TG 16:0_29:1

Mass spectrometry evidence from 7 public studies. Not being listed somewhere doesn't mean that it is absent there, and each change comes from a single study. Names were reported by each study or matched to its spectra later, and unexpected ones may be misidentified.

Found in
blood plasma (Homo sapiens) [3 studies]
blood serum (Homo sapiens) [1 study]
MCF-7 cells (Homo sapiens) [1 study]
T-47D cells (Homo sapiens) [1 study]
A549 cells (Homo sapiens) [1 study]
liver (Mus musculus) [1 study]

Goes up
giredestrant plus palbociclib (7 days) vs DMSO [human MCF-7 breast cancer cells]: 1.8x (n=4)

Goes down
chronic 10% CCl4 vs olive oil control [liver of adult male mice]: 1.6x (n=6)